== Homo sapiens ATXN3 – Ataxin-3 [P54252] (entries 1 to 163 of 326) ==

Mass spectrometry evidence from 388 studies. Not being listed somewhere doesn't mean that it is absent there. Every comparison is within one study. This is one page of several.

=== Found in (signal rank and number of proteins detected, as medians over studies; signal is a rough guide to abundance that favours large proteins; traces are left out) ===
- spleen  no. 92 of 3200 (1 study)
- blood  no. 790 of 3400 (1 study)
- OV81.2 cells  no. 1200 of 7200 (1 study)
- LP-1 cells  no. 1900 of 8100 (1 study)
- red blood cells  no. 640 of 930 (1 study)
- soleus muscle  no. 1700 of 5800 (1 study)
- NCI-H2030 cells  no. 1800 of 6200 (1 study)
- OV231 cells  no. 2200 of 7200 (1 study)
- OPM-2 cells  no. 2400 of 8100 (1 study)
- mesangial cells  no. 2200 of 6800 (1 study)
- monocytes  no. 1700 of 3900 (1 study)
- MOLT-4 cells  no. 2100 of 5600 (2 studies, 1800 to 2400)
- lymphoma cell lines  no. 2700 of 9100 (1 study)
- skin organoid epidermis  no. 2500 of 7100 (1 study)
- naive pluripotent stem cells  no. 2000 of 4300 (1 study)
- HCT-15 cells  no. 2300 of 5900 (2 studies, 1100 to 3500)
- aortic endothelial cells  no. 2800 of 8600 (1 study)
- VCaP cells  no. 2600 of 7100 (1 study)
- gingival fibroblasts (Homo sapiens with Human alphaherpesvirus 1)  no. 2200 of 5200 (1 study)
- H1299 cells  no. 2600 of 7300 (3 studies, 1800 to 3300)
- cultured breast cell line  no. 2600 of 6900 (1 study)
- epidermis of skin equivalent  no. 1900 of 3700 (1 study)
- T-ALL cells  no. 2700 of 7500 (1 study)
- THP-1 macrophages (Homo sapiens with Vaccinia virus)  no. 2700 of 7200 (1 study)
- prostate cancer cells  no. 3100 of 9600 (1 study)
- synovial membrane  no. 2700 of 7000 (1 study)
- OVCAR-3 cells  no. 3000 of 8700 (2 studies, 2300 to 3600)
- NB1 cells  no. 2900 of 8300 (2 studies, 2800 to 3100)
- sperm  no. 2700 of 6800 (2 studies, 2400 to 2900)
- liver endothelial cells  no. 3000 of 8400 (1 study)
- Jurkat cells  no. 2800 of 7100 (10 studies, middle half 2300 to 3400)
- brain endothelial cells  no. 3000 of 8500 (1 study)
- colorectal tumor  no. 3000 of 8000 (2 studies, 1800 to 4100)
- neutrophils  no. 2400 of 5000 (1 study)
- MV4-11 cells  no. 2800 of 7000 (4 studies, 2300 to 4100)
- iPSC-derived midbrain dopaminergic neurons  no. 2800 of 6800 (2 studies, 2500 to 3000)
- skin-derived mast cells  no. 2200 of 4100 (1 study)
- THP-1 macrophages  no. 2500 of 5500 (3 studies, 2400 to 3800)
- iPSC-derived neurons  no. 2900 of 6900 (5 studies, 2700 to 4600)
- NALM-6 cells  no. 3100 of 8100 (1 study)
- endothelial colony forming cells  no. 3200 of 8300 (1 study)
- NCI-H660 cells  no. 3400 of 9500 (1 study)
- HUVEC  no. 3400 of 8900 (2 studies, 3000 to 3800)
- cerebral organoids  no. 3100 of 7500 (3 studies, 3100 to 3900)
- epidermis  no. 1800 of 2600 (1 study)
- neural stem cells  no. 3300 of 8400 (2 studies, 2600 to 4000)
- iPSC-derived microglia  no. 2900 of 6500 (1 study)
- LS180 cells  no. 3800 of 11000 (1 study)
- thymus  no. 2000 of 3100 (1 study)
- mobilized peripheral blood CD34+ cells  no. 3400 of 8300 (1 study)
- kidney endothelial cells  no. 3400 of 8500 (1 study)
- AML cells  no. 2800 of 5700 (3 studies, 2700 to 3500)
- leukemic stem/progenitor cells  no. 3300 of 7800 (1 study)
- jejunal enteroids  no. 3100 of 6700 (1 study)
- lung endothelial cells  no. 3400 of 8500 (1 study)
- blood outgrowth endothelial cells  no. 3400 of 8300 (1 study)
- WaGa cells (Homo sapiens with Merkel cell polyomavirus)  no. 2400 of 4200 (1 study)
- U1 cells (Homo sapiens with Human immunodeficiency virus 1)  no. 3000 of 6400 (1 study)
- EGI-1 cells  no. 2900 of 5800 (1 study)
- ERα-CALUX cells  no. 2600 of 4700 (1 study)
- 22Rv1 cells  no. 3100 of 6700 (3 studies, 2700 to 3500)
- HGEK-16 gingival keratinocytes  no. 2100 of 3100 (1 study)
- colorectal adenoma  no. 3100 of 6300 (2 studies, 2700 to 3400)
- memory T cells  no. 2900 of 5500 (1 study)
- A549 cells (Homo sapiens with Influenza A virus)  no. 3600 of 8800 (2 studies, 3600 to 3700)
- bronchoalveolar lavage fluid  no. 2600 of 4600 (1 study)
- LNCaP cells  no. 3100 of 6400 (4 studies, 2600 to 4200)
- HGEK-16 gingival keratinocytes (Homo sapiens with Aggregatibacter actinomycetemcomitans)  no. 2200 of 3300 (1 study)
- cardiac endothelial cells  no. 3600 of 8400 (1 study)
- white matter  no. 3300 of 6900 (1 study)
- JeKo-1 cells  no. 2900 of 5500 (1 study)
- MCF-7 cells  no. 3300 of 6900 (15 studies, middle half 2400 to 4200)
- SNU-387 cells  no. 3100 of 6300 (2 studies, 3000 to 3200)
- HMy2.C1R cells  no. 3500 of 7700 (1 study)
- urothelial cells  no. 3400 of 7500 (1 study)
- colon organoids  no. 3400 of 7500 (1 study)
- KM12SM cells  no. 3200 of 6700 (1 study)
- QBI-293 cells  no. 3300 of 7000 (1 study)
- dermal fibroblasts  no. 3100 of 6300 (2 studies, 2600 to 3700)
- urothelial cells (Homo sapiens with BK polyomavirus)  no. 3400 of 7500 (1 study)
- SCC13 cells  no. 2600 of 4400 (1 study)
- naive T cells  no. 2900 of 5400 (1 study)
- temporal cortex  no. 2800 of 4800 (2 studies)
- SK-N-BE(2) cells  no. 3500 of 7600 (1 study)
- embryonic stem cells  no. 3800 of 9000 (3 studies, 3000 to 5900)
- monocyte-derived mature dendritic cells (Homo sapiens with Human alphaherpesvirus 1)  no. 2500 of 3900 (1 study)
- SK-N-SH cells (Homo sapiens with Severe acute respiratory syndrome coronavirus 2)  no. 2800 of 4600 (1 study)
- induced pluripotent stem cells  no. 3600 of 7800 (9 studies, middle half 3300 to 3800)
- Burkitt lymphoma tumor  no. 2800 of 4900 (1 study)
- kidney  no. 3200 of 6400 (1 study)
- BeWo b30 cells  no. 2600 of 4000 (1 study)
- SUM159PT cells  no. 3200 of 6000 (2 studies, 3100 to 3200)
- iPSC-derived neuronal cells  no. 3600 of 7600 (1 study)
- RC-K8 cells  no. 3600 of 7800 (1 study)
- HaCaT cells  no. 3600 of 7500 (4 studies, 2000 to 4700)
- SW480 cells  no. 3500 of 7400 (6 studies, 2500 to 4300)
- CD34+ hematopoietic stem/progenitor cells  no. 3400 of 7000 (1 study)
- colorectal cancer organoid cells  no. 2800 of 4700 (2 studies, 1600 to 4100)
- induced neurons  no. 3600 of 7600 (3 studies, 3100 to 3900)
- Kasumi-1 cells  no. 2700 of 4200 (1 study)
- pancreatic cancer cells  no. 3500 of 7000 (2 studies, 3300 to 3700)
- A431 cells  no. 3700 of 7900 (1 study)
- KM12C cells  no. 3500 of 6800 (1 study)
- monocyte-derived mature dendritic cells (Homo sapiens with Human alphaherpesvirus 2)  no. 2600 of 3800 (1 study)
- trophoblast stem cells  no. 2800 of 4400 (1 study)
- Ramos cells  no. 3200 of 5500 (4 studies, 2700 to 4100)
- EA.hy926 cells  no. 3800 of 7900 (2 studies, 3400 to 4100)
- monocyte-derived mature dendritic cells  no. 2600 of 3800 (1 study)
- mammary epithelial and breast cancer cell lines  no. 2800 of 4300 (1 study)
- skin fibroblasts  no. 2800 of 4400 (3 studies, 1800 to 2900)
- BT-474 cells  no. 3800 of 8000 (2 studies, 3100 to 4500)
- U2OS cells  no. 3700 of 7500 (8 studies, middle half 3400 to 4000)
- HT-29 cells  no. 4200 of 9400 (2 studies, 3500 to 4800)
- Merkel cell carcinoma xenograft tumor (Homo sapiens with Mus musculus)  no. 4400 of 11000 (1 study)
- lentoid bodies  no. 4000 of 8700 (1 study)
- transplanted colon organoids  no. 3500 of 6700 (1 study)
- Flp-In 293 cells  no. 3800 of 7700 (1 study)
- MCF7 and T47D cells  no. 3700 of 7400 (1 study)
- T-REx-293 cells  no. 4100 of 8900 (1 study)
- A375R cells  no. 3300 of 5600 (1 study)
- HMC3 cells  no. 3900 of 8200 (1 study)
- blood neutrophils  no. 2900 of 4200 (4 studies, 2300 to 3500)
- HEK293T cells  no. 3800 of 7300 (14 studies, middle half 2900 to 4200)
- BT-549 cells  no. 3800 of 7200 (2 studies, 3500 to 4000)
- renal proximal tubular epithelial cells  no. 3900 of 7500 (1 study)
- SH-SY5Y cells  no. 4100 of 8400 (9 studies, middle half 3700 to 4900)
- skin  no. 3000 of 4700 (5 studies, 2200 to 3500)
- DAOY cells  no. 3700 of 7000 (1 study)
- pancreatic neuroendocrine neoplasm  no. 3700 of 7000 (1 study)
- jejunal mucosa  no. 3600 of 6400 (1 study)
- PC-3 cells  no. 3800 of 7200 (4 studies, 3700 to 4700)
- iPSC-derived dopaminergic neurons  no. 4200 of 8800 (1 study)
- renal proximal tubular epithelial cells (Homo sapiens with BK polyomavirus)  no. 3900 of 7500 (1 study)
- kidney tubules  no. 3200 of 5000 (1 study)
- substantia nigra  no. 3300 of 5200 (1 study)
- IMR-90 cells  no. 3900 of 7500 (1 study)
- fibroblasts (Homo sapiens with Murine respirovirus)  no. 3900 of 7300 (1 study)
- U937 cells  no. 3700 of 6800 (2 studies, 3200 to 4300)
- A549 cells  no. 4000 of 7700 (12 studies, middle half 3500 to 4600)
- MCF10A cells  no. 3900 of 7400 (3 studies, 2200 to 4200)
- SK-MEL-2 cells  no. 3700 of 6600 (1 study)
- K562 cells  no. 3800 of 7100 (9 studies, middle half 3700 to 4300)
- H9 embryonic stem cells  no. 3100 of 4600 (1 study)
- ovarian tumor  no. 3900 of 7300 (3 studies, 3800 to 4400)
- fibroblasts  no. 3500 of 6000 (4 studies, 2800 to 5300)
- T cells  no. 3000 of 4400 (1 study)
- monocyte-derived macrophages  no. 3500 of 5700 (4 studies, 1300 to 3900)
- HPAC cells  no. 3600 of 6100 (1 study)
- MFM223 and MDA-MB-231 cells  no. 3800 of 6900 (1 study)
- DU145 cells  no. 3600 of 6200 (2 studies, 3600 to 3700)
- melanoma  no. 4000 of 7400 (2 studies, 3800 to 4100)
- bone marrow plasma cells  no. 3600 of 5900 (1 study)
- Hs 578T cells  no. 3500 of 5500 (1 study)
- BT-20 cells  no. 3600 of 6000 (2 studies, 1900 to 5400)
- lung  no. 4600 of 9800 (2 studies, 3700 to 5500)
- A375 cells  no. 3900 of 6800 (7 studies, 2300 to 5700)
- neural progenitor cells  no. 4000 of 7300 (3 studies, 3100 to 4600)
- luminal progenitor cells  no. 3600 of 5800 (1 study)
- exocrine pancreas parenchyma  no. 3600 of 5900 (1 study)
- T47D cells  no. 3400 of 5300 (4 studies, 1200 to 4200)
- SW620 cells  no. 4000 of 7300 (2 studies, 3700 to 4400)
- HEK293 cells  no. 4000 of 7300 (15 studies, middle half 3300 to 4500)
- testis  no. 3600 of 5700 (1 study)